CHLRE_09g416050v5 argininosuccinate synthase, Chlamydomonas reinhardtii

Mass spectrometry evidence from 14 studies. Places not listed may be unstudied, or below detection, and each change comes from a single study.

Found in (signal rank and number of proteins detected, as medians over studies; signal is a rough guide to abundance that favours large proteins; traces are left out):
cultured cells; rank 160 of 2600 (12 studies, middle half 110 to 210)

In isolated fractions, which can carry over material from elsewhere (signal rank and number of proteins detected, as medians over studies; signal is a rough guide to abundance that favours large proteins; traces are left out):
cilia; rank 240 of 1100 (1 study)
cultured cells, thylakoids; rank 430 of 2200 (1 study)